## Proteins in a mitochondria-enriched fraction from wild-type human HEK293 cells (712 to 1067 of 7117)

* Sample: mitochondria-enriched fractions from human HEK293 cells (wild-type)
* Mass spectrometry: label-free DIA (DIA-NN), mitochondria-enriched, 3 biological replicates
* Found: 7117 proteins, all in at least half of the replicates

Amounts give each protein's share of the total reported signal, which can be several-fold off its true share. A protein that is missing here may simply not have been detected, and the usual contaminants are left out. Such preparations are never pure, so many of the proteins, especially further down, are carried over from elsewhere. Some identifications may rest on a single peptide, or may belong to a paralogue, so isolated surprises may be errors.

Rank	Gene	Protein	Amount (%)	Known location
712	IDH2	Isocitrate dehydrogenase [NADP], mitochondrial	0.025	mitochondrion
713	ABCC1	Multidrug resistance-associated protein 1	0.025	cell membrane and basolateral cell membrane
714	MYADM	Myeloid-associated differentiation marker	0.025	membrane
715	NUP35	Nucleoporin NUP35	0.025	nucleus and nuclear pore complex
716	SRP9	Signal recognition particle 9 kDa protein	0.025	cytoplasm
717	DAP3	Small ribosomal subunit protein mS29	0.025	mitochondrion
718	ALDH6A1	Methylmalonate-semialdehyde/malonate-semialdehyde dehydrogenase [acylating], mitochondrial	0.025	mitochondrion
719	RSL1D1	Ribosomal L1 domain-containing protein 1	0.025	nucleus and nucleolus
720	MACROH2A2	Core histone macro-H2A.2	0.025	nucleus and chromosome
721	STRBP	Spermatid perinuclear RNA-binding protein	0.025	cytoplasm
722	AURKB	Aurora kinase B	0.024	nucleus and chromosome
723	EMC1	ER membrane protein complex subunit 1	0.024	endoplasmic reticulum
724	NUP155	Nuclear pore complex protein Nup155	0.024	nucleus and nuclear pore complex
725	TBL2	Transducin beta-like protein 2	0.024	
726	ARMC10	Armadillo repeat-containing protein 10	0.024	endoplasmic reticulum and mitochondrion
727	SYNGR2	Synaptogyrin-2	0.024	cytoplasmic vesicle membrane and cytoplasmic vesicle
728	CAPN1	Calpain-1 catalytic subunit	0.024	cytoplasm and cell membrane
729	RCN2	Reticulocalbin-2	0.024	endoplasmic reticulum
730	FUNDC2	FUN14 domain-containing protein 2	0.024	mitochondrion and nucleus
731	CLPX	ATP-dependent clpX-like chaperone, mitochondrial	0.024	mitochondrion
732	ACBD5	Acyl-CoA-binding domain-containing protein 5	0.024	peroxisome
733	GOLIM4	Golgi integral membrane protein 4	0.024	Golgi and endosome membrane
734	STX4	Syntaxin-4	0.024	cell membrane and cell projection
735	IER3IP1	Immediate early response 3-interacting protein 1	0.024	endoplasmic reticulum
736	DIABLO	Diablo IAP-binding mitochondrial protein	0.024	mitochondrion and cytoplasm
737	ALG8	Dolichyl pyrophosphate Glc1Man9GlcNAc2 alpha-1,3-glucosyltransferase	0.024	endoplasmic reticulum
738	NDUFB6	NADH dehydrogenase [ubiquinone] 1 beta subcomplex subunit 6	0.024	mitochondrion
739	CYC1	Cytochrome c1, heme protein, mitochondrial	0.024	mitochondrion
740	EPB41L2	Band 4.1-like protein 2	0.024	cytoplasm and cytoskeleton
741	SEC23A	Protein transport protein Sec23A	0.024	cytoplasmic vesicle and copii-coated vesicle membrane
742	AUP1	Lipid droplet-regulating VLDL assembly factor AUP1	0.024	endoplasmic reticulum and lipid droplet
743	RAB34	Ras-related protein Rab-34	0.024	cytoplasm and Golgi
744	SRRM2	Serine/arginine repetitive matrix protein 2	0.024	nucleus
745	UCHL1	Ubiquitin carboxyl-terminal hydrolase isozyme L1	0.023	cytoplasm and endoplasmic reticulum
746	MMAB	Corrinoid adenosyltransferase MMAB	0.023	mitochondrion
747	LPCAT2	Lysophosphatidylcholine acyltransferase 2	0.023	endoplasmic reticulum and Golgi
748	SMC1A	Structural maintenance of chromosomes protein 1A	0.023	nucleus and chromosome
749	RANBP2	E3 SUMO-protein ligase RanBP2	0.023	nucleus and nuclear pore complex
750	GUSB	Beta-glucuronidase	0.023	lysosome
751	PTGFRN	Prostaglandin F2 receptor negative regulator	0.023	endoplasmic reticulum and Golgi
752	CISD1	CDGSH iron-sulfur domain-containing protein 1	0.023	mitochondrion
753	REEP5	Receptor expression-enhancing protein 5	0.023	endoplasmic reticulum and sarcoplasmic reticulum membrane
754	FDFT1	Squalene synthase	0.023	endoplasmic reticulum
755	DNAJC3	DnaJ homolog subfamily C member 3	0.023	endoplasmic reticulum
756	DDX39B	Spliceosome RNA helicase DDX39B	0.023	nucleus and cytoplasm
757	SPTLC2	Serine palmitoyltransferase 2	0.023	endoplasmic reticulum
758	UBE2N	Ubiquitin-conjugating enzyme E2 N	0.023	nucleus and cytoplasm
759	RPL31	Large ribosomal subunit protein eL31	0.023	cytoplasm
760	PIGT	GPI-anchor transamidase component PIGT	0.023	endoplasmic reticulum
761	MTCH2	Mitochondrial carrier homolog 2	0.023	mitochondrion
762	CTSD	Cathepsin D	0.023	lysosome and melanosome
763	ACTN4	Alpha-actinin-4	0.023	nucleus and cytoplasm
764	IVD	Isovaleryl-CoA dehydrogenase, mitochondrial	0.023	mitochondrion
765	TMUB1	Transmembrane and ubiquitin-like domain-containing protein 1	0.023	membrane and postsynaptic cell membrane
766	PLPP6	Polyisoprenoid diphosphate/phosphate phosphohydrolase PLPP6	0.023	endoplasmic reticulum and nucleus
767	LCLAT1	Lysocardiolipin acyltransferase 1	0.023	endoplasmic reticulum
768	AKAP1	A-kinase anchor protein 1, mitochondrial	0.023	mitochondrion
769	TIMM10B	Mitochondrial import inner membrane translocase subunit Tim10 B	0.023	mitochondrion
770	DDB1	DNA damage-binding protein 1	0.023	cytoplasm and nucleus
771	U2AF2	Splicing factor U2AF 65 kDa subunit	0.023	nucleus
772	ALG10	Dol-P-Glc:Glc(2)Man(9)GlcNAc(2)-PP-Dol alpha-1,2-glucosyltransferase	0.022	endoplasmic reticulum
773	SEPTIN9	Septin-9	0.022	cytoplasm and cytoskeleton
774	LETMD1	LETM1 domain-containing protein 1	0.022	mitochondrion and nucleus
775	DYNC1H1	Cytoplasmic dynein 1 heavy chain 1	0.022	cytoplasm and cytoskeleton
776	MRPS22	Small ribosomal subunit protein mS22	0.022	mitochondrion
777	NSUN2	RNA cytosine C(5)-methyltransferase NSUN2	0.022	nucleus and nucleolus
778	RHOT1	Mitochondrial Rho GTPase 1	0.022	mitochondrion
779	EPB41L3	Band 4.1-like protein 3	0.022	cytoplasm and cytoskeleton
780	CLINT1	Clathrin interactor 1	0.022	cytoplasm and perinuclear region
781	ERG28	Ergosterol biosynthetic protein 28 homolog	0.022	endoplasmic reticulum
782	SNRPE	Small nuclear ribonucleoprotein E	0.022	cytoplasm and cytosol
783	GGT7	Glutathione hydrolase 7	0.022	membrane
784	CCDC134	Coiled-coil domain-containing protein 134	0.022	endoplasmic reticulum and secreted
785	MAPRE1	Microtubule-associated protein RP/EB family member 1	0.022	cytoplasm and cytoskeleton
786	NDUFAB1	Acyl carrier protein, mitochondrial	0.022	mitochondrion
787	STMN1	Stathmin	0.022	cytoplasm and cytoskeleton
788	LIMA1	LIM domain and actin-binding protein 1	0.022	cytoplasm and cell junction
789	EIF2S1	Eukaryotic translation initiation factor 2 subunit 1	0.022	cytoplasm and stress granule
790	PPP1CC	Serine/threonine-protein phosphatase PP1-gamma catalytic subunit	0.022	cytoplasm and nucleus
791	ERLIN2	Erlin-2	0.021	endoplasmic reticulum
792	QARS1	Glutamine--tRNA ligase	0.021	cytoplasm and cytosol
793	NONO	Non-POU domain-containing octamer-binding protein	0.021	nucleus and nucleolus
794	ARL8A	ADP-ribosylation factor-like protein 8A	0.021	late endosome membrane and lysosome
795	GNA13	Guanine nucleotide-binding protein subunit alpha-13	0.021	cell membrane and melanosome
796	PGAM2	Phosphoglycerate mutase 2	0.021	
797	LAMTOR1	Ragulator complex protein LAMTOR1	0.021	lysosome and late endosome membrane
798	MRPS15	Small ribosomal subunit protein uS15m	0.021	mitochondrion
799	YIPF5	Protein YIPF5	0.021	endoplasmic reticulum and Golgi
800	HNRNPUL2	Heterogeneous nuclear ribonucleoprotein U-like protein 2	0.021	nucleus
801	COX7A2L	Cytochrome c oxidase subunit 7A2-like, mitochondrial	0.021	mitochondrion
802	TRIM28	Transcription intermediary factor 1-beta	0.021	nucleus
803	HS2ST1	Heparan sulfate 2-O-sulfotransferase 1	0.021	Golgi
804	CNPY2	Protein canopy homolog 2	0.021	endoplasmic reticulum
805	LMF2	Lipase maturation factor 2	0.021	endoplasmic reticulum
806	PHGDH	D-3-phosphoglycerate dehydrogenase	0.021	
807	MRPL48	Large ribosomal subunit protein mL48	0.021	mitochondrion
808	MRPL9	Large ribosomal subunit protein bL9m	0.021	mitochondrion
809	TOR1AIP1	Torsin-1A-interacting protein 1	0.021	nucleus
810	MCCC2	Methylcrotonoyl-CoA carboxylase beta chain, mitochondrial	0.021	mitochondrion
811	MT-CYB	Cytochrome b	0.021	mitochondrion
812	STIM1	Stromal interaction molecule 1	0.021	cell membrane and endoplasmic reticulum
813	CPT2	Carnitine O-palmitoyltransferase 2, mitochondrial	0.021	mitochondrion
814	HCCS	Holocytochrome c-type synthase	0.021	mitochondrion and membrane
815	SNRPA1	U2 small nuclear ribonucleoprotein A'	0.021	nucleus
816	SEC24C	Protein transport protein Sec24C	0.021	cytoplasmic vesicle and copii-coated vesicle membrane
817	ECSIT	Evolutionarily conserved signaling intermediate in Toll pathway, mitochondrial	0.021	cytoplasm and nucleus
818	CPT1A	Carnitine O-palmitoyltransferase 1, liver isoform	0.021	mitochondrion
819	RBM3	RNA-binding protein 3	0.021	nucleus and cytoplasm
820	CARD19	Caspase recruitment domain-containing protein 19	0.021	nucleus and endoplasmic reticulum
821	NUP205	Nuclear pore complex protein Nup205	0.021	nucleus and nuclear pore complex
822	MRPL37	Large ribosomal subunit protein mL37	0.02	mitochondrion
823	SUMF2	Inactive C-alpha-formylglycine-generating enzyme 2	0.02	endoplasmic reticulum
824	LYRM7	Complex III assembly factor LYRM7	0.02	mitochondrion
825	STX8	Syntaxin-8	0.02	membrane
826	P3H1	Prolyl 3-hydroxylase 1	0.02	endoplasmic reticulum and secreted
827	HNRNPA3	Heterogeneous nuclear ribonucleoprotein A3	0.02	nucleus
828	EIF1AX	Eukaryotic translation initiation factor 1A, X-chromosomal	0.02	cytoplasm
829	CARS2	Probable cysteine--tRNA ligase, mitochondrial	0.02	mitochondrion
830	P4HA2	Prolyl 4-hydroxylase subunit alpha-2	0.02	endoplasmic reticulum
831	TMEM123	Porimin	0.02	membrane
832	TCP1	T-complex protein 1 subunit alpha	0.02	cytoplasm and cytosol
833	ACSL4	Long-chain-fatty-acid--CoA ligase 4	0.02	mitochondrion and peroxisome
834	RABL3	Rab-like protein 3	0.02	
835	TMEM70	Transmembrane protein 70, mitochondrial	0.02	mitochondrion
836	SETSIP	Protein SETSIP	0.02	cytoplasm and nucleus
837	CTTN	Src substrate cortactin	0.02	cytoplasm and cytoskeleton
838	HSPB1	Heat shock protein beta-1	0.02	cytoplasm and nucleus
839	CLPTM1L	Lipid scramblase CLPTM1L	0.02	endoplasmic reticulum
840	MCM5	DNA replication licensing factor MCM5	0.02	nucleus and chromosome
841	EMC4	ER membrane protein complex subunit 4	0.02	endoplasmic reticulum
842	ATP6V1G1	V-type proton ATPase subunit G 1	0.02	apical cell membrane
843	SPTBN2	Spectrin beta chain, non-erythrocytic 2	0.02	cytoplasm and cytoskeleton
844	SMPD4	Sphingomyelin phosphodiesterase 4	0.02	endoplasmic reticulum and Golgi
845	PLOD2	Procollagen-lysine,2-oxoglutarate 5-dioxygenase 2	0.02	rough endoplasmic reticulum membrane
846	PSIP1	PC4 and SFRS1-interacting protein	0.02	nucleus
847	TIMM13	Mitochondrial import inner membrane translocase subunit Tim13	0.02	mitochondrion
848	SF3B6	Splicing factor 3B subunit 6	0.02	nucleus
849	FAM162A	Protein FAM162A	0.02	mitochondrion
850	RANGAP1	Ran GTPase-activating protein 1	0.02	cytoplasm and nucleus
851	SLC12A2	Solute carrier family 12 member 2	0.02	basolateral cell membrane
852	MAIP1	m-AAA protease-interacting protein 1, mitochondrial	0.02	mitochondrion
853	COX15	Heme A synthase COX15	0.02	mitochondrion
854	H2AC20	Histone H2A type 2-C	0.02	nucleus and chromosome
855	CDK5RAP3	CDK5 regulatory subunit-associated protein 3	0.02	endoplasmic reticulum and cytoplasm
856	CHP1	Calcineurin B homologous protein 1	0.02	nucleus and cytoplasm
857	UHRF1	E3 ubiquitin-protein ligase UHRF1	0.02	nucleus
858	RAB4A	Ras-related protein Rab-4A	0.02	membrane and cytoplasm
859	PEBP1	Phosphatidylethanolamine-binding protein 1	0.02	cytoplasm
860	HIBADH	3-hydroxyisobutyrate dehydrogenase, mitochondrial	0.02	mitochondrion
861	LSG1	Large subunit GTPase 1 homolog	0.02	cytoplasm and endoplasmic reticulum
862	ZDHHC13	Palmitoyltransferase ZDHHC13	0.02	Golgi and cytoplasmic vesicle membrane
863	PEX3	Peroxisomal biogenesis factor 3	0.02	peroxisome
864	TRMT10C	tRNA methyltransferase 10 homolog C	0.02	mitochondrion
865	TM9SF1	Transmembrane 9 superfamily member 1	0.02	lysosome and cytoplasmic vesicle
866	FAR1	Fatty acyl-CoA reductase 1	0.019	peroxisome
867	ARPC4	Actin-related protein 2/3 complex subunit 4	0.019	cytoplasm and cytoskeleton
868	AUH	Methylglutaconyl-CoA hydratase, mitochondrial	0.019	mitochondrion
869	CRYZ	Quinone oxidoreductase	0.019	cytoplasm
870	MFF	Mitochondrial fission factor	0.019	mitochondrion and peroxisome
871	SF3A1	Splicing factor 3A subunit 1	0.019	nucleus
872	DHCR24	Delta(24)-sterol reductase	0.019	endoplasmic reticulum and Golgi
873	MPDU1	Mannose-P-dolichol utilization defect 1 protein	0.019	membrane
874	VAMP3	Vesicle-associated membrane protein 3	0.019	early endosome membrane and recycling endosome membrane
875	RPS14	Small ribosomal subunit protein uS11	0.019	cytoplasm and nucleus
876	MYH7B	Myosin-7B	0.019	membrane
877	TMPO	Lamina-associated polypeptide 2, isoform alpha	0.019	nucleus and chromosome
878	SRPRA	Signal recognition particle receptor subunit alpha	0.019	endoplasmic reticulum
879	GMPS	GMP synthase [glutamine-hydrolyzing]	0.019	cytoplasm and cytosol
880	NEMP1	Nuclear envelope integral membrane protein 1	0.019	nucleus
881	PTGES2	Prostaglandin E synthase 2	0.019	Golgi and cytoplasm
882	ACOT7	Cytosolic acyl coenzyme A thioester hydrolase	0.019	cytoplasm and cytosol
883	OSBPL8	Oxysterol-binding protein-related protein 8	0.019	endoplasmic reticulum and nucleus
884	ARMCX3	Armadillo repeat-containing X-linked protein 3	0.019	mitochondrion and cytoplasm
885	PTRH2	Peptidyl-tRNA hydrolase 2, mitochondrial	0.019	mitochondrion
886	SUCLG1	Succinate--CoA ligase [ADP/GDP-forming] subunit alpha, mitochondrial	0.019	mitochondrion
887	ALDH4A1	Delta-1-pyrroline-5-carboxylate dehydrogenase, mitochondrial	0.019	mitochondrion
888	ZNF207	BUB3-interacting and GLEBS motif-containing protein ZNF207	0.019	nucleus and chromosome
889	MYEF2	Myelin expression factor 2	0.019	nucleus
890	DHRS4	Dehydrogenase/reductase SDR family member 4	0.019	peroxisome and nucleus
891	TMEM126A	Transmembrane protein 126A	0.019	mitochondrion
892	TIMMDC1	Complex I assembly factor TIMMDC1, mitochondrial	0.019	mitochondrion
893	SPCS3	Signal peptidase complex subunit 3	0.019	endoplasmic reticulum
894	FCGRT	IgG receptor FcRn large subunit p51	0.019	cell membrane and endosome membrane
895	CAPZB	F-actin-capping protein subunit beta	0.019	cytoplasm and cytoskeleton
896	SRRT	Serrate RNA effector molecule homolog	0.019	nucleus and nucleoplasm
897	MGST1	Microsomal glutathione S-transferase 1	0.019	endoplasmic reticulum and mitochondrion
898	SRC	Proto-oncogene tyrosine-protein kinase Src	0.019	cell membrane and mitochondrion
899	ACSF2	Medium-chain acyl-CoA ligase ACSF2, mitochondrial	0.019	mitochondrion
900	B3GALT6	Beta-1,3-galactosyltransferase 6	0.018	Golgi
901	NAT10	RNA cytidine acetyltransferase	0.018	nucleus and nucleolus
902	MRPS2	Small ribosomal subunit protein uS2m	0.018	mitochondrion
903	ITPR3	Inositol 1,4,5-trisphosphate-gated calcium channel ITPR3	0.018	endoplasmic reticulum and cytoplasmic vesicle
904	CHCHD6	MICOS complex subunit MIC25	0.018	mitochondrion
905	EIF6	Eukaryotic translation initiation factor 6	0.018	cytoplasm and nucleus
906	CCT2	T-complex protein 1 subunit beta	0.018	cytoplasm
907	TMED1	Transmembrane emp24 domain-containing protein 1	0.018	cell membrane and endoplasmic reticulum
908	EMC10	ER membrane protein complex subunit 10	0.018	endoplasmic reticulum and secreted
909	MAN1B1	Endoplasmic reticulum mannosyl-oligosaccharide 1,2-alpha-mannosidase	0.018	endoplasmic reticulum
910	DHODH	Dihydroorotate dehydrogenase (quinone), mitochondrial	0.018	mitochondrion
911	ATP6V1B2	V-type proton ATPase subunit B, brain isoform	0.018	apical cell membrane and melanosome
912	CLIC1	Chloride intracellular channel protein 1	0.018	nucleus and cytoplasm
913	HLA-A	HLA class I histocompatibility antigen, A alpha chain	0.018	cell membrane and endoplasmic reticulum
914	WFS1	Wolframin	0.018	endoplasmic reticulum and cytoplasmic vesicle
915	MYO1C	Unconventional myosin-Ic	0.018	cytoplasm and nucleus
916	SFT2D3	Vesicle transport protein SFT2C	0.018	membrane
917	NDUFA8	NADH dehydrogenase [ubiquinone] 1 alpha subcomplex subunit 8	0.018	mitochondrion
918	WDR1	WD repeat-containing protein 1	0.018	cytoplasm and cytoskeleton
919	EIF4A1	Eukaryotic initiation factor 4A-I	0.018	cytoplasm and perinuclear region
920	PLS3	Plastin-3	0.018	cytoplasm
921	SLC25A15	Mitochondrial ornithine transporter 1	0.018	mitochondrion
922	RPS28	Small ribosomal subunit protein eS28	0.018	cytoplasm and cytosol
923	CIRBP	Cold-inducible RNA-binding protein	0.018	nucleus and nucleoplasm
924	NDC1	Nucleoporin NDC1	0.018	nucleus and nuclear pore complex
925	ATP9A	Probable phospholipid-transporting ATPase IIA	0.018	early endosome membrane and recycling endosome membrane
926	MKI67	Proliferation marker protein Ki-67	0.018	chromosome and nucleus
927	CRTAP	Cartilage-associated protein	0.018	secreted and extracellular space
928	RAP2B	Ras-related protein Rap-2b	0.018	recycling endosome membrane
929	SLC39A10	Zinc transporter ZIP10	0.018	cell membrane and apical cell membrane
930	NFXL1	NF-X1-type zinc finger protein NFXL1	0.018	membrane
931	ABHD12	Lysophosphatidylserine lipase ABHD12	0.018	endoplasmic reticulum
932	ECI2	Enoyl-CoA delta isomerase 2	0.018	mitochondrion and peroxisome
933	IMPDH2	Inosine-5'-monophosphate dehydrogenase 2	0.018	cytoplasm and nucleus
934	RPL10	Large ribosomal subunit protein uL16	0.018	cytoplasm
935	STX16	Syntaxin-16	0.018	Golgi and cytoplasm
936	HLA-C	HLA class I histocompatibility antigen, C alpha chain	0.018	cell membrane and endoplasmic reticulum
937	RRAS	Ras-related protein R-Ras	0.018	cell membrane
938	MESD	LRP chaperone MESD	0.018	endoplasmic reticulum
939	SLC12A7	Solute carrier family 12 member 7	0.018	cell membrane
940	GNS	N-acetylglucosamine-6-sulfatase	0.017	lysosome
941	NRAS	GTPase NRas	0.017	cell membrane and Golgi
942	COQ8A	Atypical kinase COQ8A, mitochondrial	0.017	mitochondrion
943	QPCTL	Glutaminyl-peptide cyclotransferase-like protein	0.017	Golgi
944	ATP2B1	Plasma membrane calcium-transporting ATPase 1	0.017	cell membrane and basolateral cell membrane
945	NDUFS4	NADH dehydrogenase [ubiquinone] iron-sulfur protein 4, mitochondrial	0.017	mitochondrion
946	MRPL1	Large ribosomal subunit protein uL1m	0.017	mitochondrion
947	PODXL	Podocalyxin	0.017	apical cell membrane and cell projection
948	HSD17B7	3-keto-steroid reductase/17-beta-hydroxysteroid dehydrogenase 7	0.017	endoplasmic reticulum
949	SLC30A1	Proton-coupled zinc antiporter SLC30A1	0.017	cell membrane and basolateral cell membrane
950	RAB9A	Ras-related protein Rab-9A	0.017	cell membrane and endoplasmic reticulum
951	PAICS	Bifunctional phosphoribosylaminoimidazole carboxylase/phosphoribosylaminoimidazole succinocarboxamide synthetase	0.017	
952	EFTUD2	116 kDa U5 small nuclear ribonucleoprotein component	0.017	nucleus
953	GOLM1	Golgi membrane protein 1	0.017	Golgi
954	PARK7	Parkinson disease protein 7	0.017	cell membrane and cytoplasm
955	P4HA1	Prolyl 4-hydroxylase subunit alpha-1	0.017	endoplasmic reticulum
956	SCAMP2	Secretory carrier-associated membrane protein 2	0.017	Golgi and recycling endosome membrane
957	RAB13	Ras-related protein Rab-13	0.017	cell membrane and cytoplasmic vesicle membrane
958	CD63	CD63 antigen	0.017	cell membrane and lysosome
959	SUCLG2	Succinate--CoA ligase [GDP-forming] subunit beta, mitochondrial	0.017	mitochondrion
960	SERPINH1	Serpin H1	0.017	endoplasmic reticulum
961	LMAN2L	VIP36-like protein	0.017	endoplasmic reticulum and Golgi
962	YWHAE	14-3-3 protein epsilon	0.017	nucleus and cytoplasm
963	ANKRD46	Ankyrin repeat domain-containing protein 46	0.017	membrane
964	ATP1B1	Sodium/potassium-transporting ATPase subunit beta-1	0.017	cell membrane and apical cell membrane
965	GNB4	Guanine nucleotide-binding protein subunit beta-4	0.017	
966	DDX6	Probable ATP-dependent RNA helicase DDX6	0.017	cytoplasm and p-body
967	KRAS	GTPase KRas	0.017	cell membrane and endomembrane system
968	RMDN1	Regulator of microtubule dynamics protein 1	0.017	cytoplasm and cytoskeleton
969	TMEM147	BOS complex subunit TMEM147	0.017	endoplasmic reticulum and nucleus
970	FLNC	Filamin-C	0.017	cytoplasm and membrane
971	CACYBP	Calcyclin-binding protein	0.017	nucleus and cytoplasm
972	RPS5	Small ribosomal subunit protein uS7	0.017	cytoplasm and nucleus
973	LAP3	Cytosol aminopeptidase	0.017	cytoplasm
974	MGAT2	Alpha-1,6-mannosyl-glycoprotein 2-beta-N-acetylglucosaminyltransferase	0.017	Golgi
975	FSCN1	Fascin	0.017	cytoplasm and cytosol
976	HSD17B10	3-hydroxyacyl-CoA dehydrogenase type-2	0.017	mitochondrion
977	MRPS14	Small ribosomal subunit protein uS14m	0.017	mitochondrion
978	RAB43	Ras-related protein Rab-43	0.017	cytoplasmic vesicle and phagosome
979	PDLIM1	PDZ and LIM domain protein 1	0.017	cytoplasm and cytoskeleton
980	NDUFA7	NADH dehydrogenase [ubiquinone] 1 alpha subcomplex subunit 7	0.017	mitochondrion
981	PPA1	Inorganic pyrophosphatase	0.017	cytoplasm
982	EIF4G1	Eukaryotic translation initiation factor 4 gamma 1	0.017	cytoplasm and nucleus
983	RHOB	Rho-related GTP-binding protein RhoB	0.017	late endosome membrane and cell membrane
984	GNAI3	Guanine nucleotide-binding protein G(i) subunit alpha-3	0.017	cytoplasm and cell membrane
985	GALNT1	Polypeptide N-acetylgalactosaminyltransferase 1	0.017	Golgi and secreted
986	PTMS	Parathymosin	0.017	
987	COMTD1	Catechol O-methyltransferase domain-containing protein 1	0.017	membrane
988	APOOL	MICOS complex subunit MIC27	0.017	mitochondrion
989	ARMCX1	Armadillo repeat-containing X-linked protein 1	0.017	mitochondrion
990	ADD3	Gamma-adducin	0.017	cytoplasm and cytoskeleton
991	MRPL40	Large ribosomal subunit protein mL40	0.016	mitochondrion
992	TARS2	Threonine--tRNA ligase, mitochondrial	0.016	mitochondrion
993	NRM	Nurim	0.016	nucleus
994	UFD1	Ubiquitin recognition factor in ER-associated degradation protein 1	0.016	nucleus and cytoplasm
995	NENF	Neudesin	0.016	secreted and extracellular space
996	BCKDK	Branched-chain alpha-ketoacid dehydrogenase kinase	0.016	mitochondrion
997	EI24	Etoposide-induced protein 2.4 homolog	0.016	nucleus and cytoplasm
998	TJP1	Tight junction protein 1	0.016	cell membrane and cell junction
999	DDX23	Probable ATP-dependent RNA helicase DDX23	0.016	nucleus and chromosome
1000	NOP2	28S rRNA (cytosine(4447)-C(5))-methyltransferase	0.016	nucleus and nucleolus
1001	RPL28	Large ribosomal subunit protein eL28	0.016	cytoplasm
1002	SCFD1	Sec1 family domain-containing protein 1	0.016	cytoplasm and endoplasmic reticulum
1003	SYNCRIP	Heterogeneous nuclear ribonucleoprotein Q	0.016	cytoplasm and microsome
1004	ERLEC1	Endoplasmic reticulum lectin 1	0.016	endoplasmic reticulum
1005	DNAJB12	DnaJ homolog subfamily B member 12	0.016	endoplasmic reticulum and nucleus
1006	RRBP1	Ribosome-binding protein 1	0.016	endoplasmic reticulum
1007	TUBA4A	Tubulin alpha-4A chain	0.016	cytoplasm and cytoskeleton
1008	MYO6	Unconventional myosin-VI	0.016	Golgi and nucleus
1009	STEAP3	Metalloreductase STEAP3	0.016	endosome membrane
1010	MCUB	Calcium uniporter regulatory subunit MCUb, mitochondrial	0.016	mitochondrion
1011	PC	Pyruvate carboxylase, mitochondrial	0.016	mitochondrion
1012	UPF1	Regulator of nonsense transcripts 1	0.016	cytoplasm and p-body
1013	NXF1	Nuclear RNA export factor 1	0.016	nucleus and nucleoplasm
1014	SF3B3	Splicing factor 3B subunit 3	0.016	nucleus
1015	PTPMT1	Phosphatidylglycerophosphatase and protein-tyrosine phosphatase 1	0.016	mitochondrion
1016	PNN	Pinin	0.016	nucleus and cell junction
1017	MAGOH	Protein mago nashi homolog	0.016	nucleus and cytoplasm
1018	SFXN2	Sideroflexin-2	0.016	mitochondrion
1019	ERLIN1	Erlin-1	0.016	endoplasmic reticulum
1020	ADD1	Alpha-adducin	0.016	cytoplasm and cytoskeleton
1021	SLC12A4	Solute carrier family 12 member 4	0.016	cell membrane
1022	G3BP1	Ras GTPase-activating protein-binding protein 1	0.016	cytoplasm and cytosol
1023	LARS1	Leucine--tRNA ligase, cytoplasmic	0.016	cytoplasm
1024	ALG3	Dol-P-Man:Man(5)GlcNAc(2)-PP-Dol alpha-1,3-mannosyltransferase	0.016	endoplasmic reticulum
1025	ALDH1B1	Aldehyde dehydrogenase X, mitochondrial	0.016	mitochondrion
1026	ACP2	Lysosomal acid phosphatase	0.016	lysosome
1027	FAM241B	Protein FAM241B	0.016	membrane
1028	PRPF19	Pre-mRNA-processing factor 19	0.016	nucleus and nucleoplasm
1029	RALYL	RNA-binding Raly-like protein	0.016	
1030	RAG1	V(D)J recombination-activating protein 1	0.016	nucleus
1031	HTATIP2	Protein HTATIP2	0.016	cytoplasm
1032	DCXR	L-xylulose reductase	0.016	membrane
1033	MYOF	Myoferlin	0.016	cell membrane and nucleus
1034	FKBP10	Peptidyl-prolyl cis-trans isomerase FKBP10	0.015	endoplasmic reticulum
1035	VMA12	Vacuolar ATPase assembly protein VMA12	0.015	cytoplasmic vesicle and copi-coated vesicle membrane
1036	SGPP1	Sphingosine-1-phosphate phosphatase 1	0.015	endoplasmic reticulum and cell membrane
1037	APEX1	DNA repair nuclease/redox regulator APEX1	0.015	nucleus and nucleolus
1038	RAB8A	Ras-related protein Rab-8A	0.015	cell membrane and Golgi
1039	EPRS1	Bifunctional glutamate/proline--tRNA ligase	0.015	cytoplasm and cytosol
1040	DDX46	Probable ATP-dependent RNA helicase DDX46	0.015	nucleus and cajal body
1041	IQGAP1	Ras GTPase-activating-like protein IQGAP1	0.015	cell membrane and nucleus
1042	COPB2	Coatomer subunit beta'	0.015	cytoplasm and cytosol
1043	HEXB	Beta-hexosaminidase subunit beta	0.015	lysosome and cytoplasmic vesicle
1044	NUP107	Nuclear pore complex protein Nup107	0.015	nucleus and nuclear pore complex
1045	TSFM	Elongation factor Ts, mitochondrial	0.015	mitochondrion
1046	LRRC8A	Volume-regulated anion channel subunit LRRC8A	0.015	cell membrane and lysosome
1047	CCDC51	Mitochondrial potassium channel	0.015	mitochondrion
1048	PKP2	Plakophilin-2	0.015	nucleus and cell junction
1049	EZR	Ezrin	0.015	apical cell membrane and cell projection
1050	CAND1	Cullin-associated NEDD8-dissociated protein 1	0.015	cytoplasm and nucleus
1051	WDFY1	WD repeat and FYVE domain-containing protein 1	0.015	early endosome
1052	SLMAP	Sarcolemmal membrane-associated protein	0.015	cell membrane and sarcolemma
1053	ARCN1	Coatomer subunit delta	0.015	cytoplasm and Golgi
1054	PLD3	5'-3' exonuclease PLD3	0.015	endoplasmic reticulum and lysosome
1055	SRP68	Signal recognition particle subunit SRP68	0.015	cytoplasm and nucleus
1056	GGH	Gamma-glutamyl hydrolase	0.015	secreted and extracellular space
1057	TMEM205	Transmembrane protein 205	0.015	membrane
1058	MCM3	DNA replication licensing factor MCM3	0.015	nucleus and chromosome
1059	BCKDHB	2-oxoisovalerate dehydrogenase subunit beta, mitochondrial	0.015	mitochondrion
1060	AURKAIP1	Small ribosomal subunit protein mS38	0.015	mitochondrion and nucleus
1061	SUPV3L1	ATP-dependent RNA helicase SUPV3L1, mitochondrial	0.015	nucleus and mitochondrion
1062	MARS1	Methionine--tRNA ligase, cytoplasmic	0.015	cytoplasm and cytosol
1063	TCOF1	Treacle protein	0.015	nucleus and nucleolus
1064	GPR107	Protein GPR107	0.015	cell membrane and Golgi
1065	GPI	Glucose-6-phosphate isomerase	0.015	cytoplasm and secreted
1066	M6PR	Cation-dependent mannose-6-phosphate receptor	0.015	lysosome
1067	EPPK1	Epiplakin	0.015	cytoplasm and cytoskeleton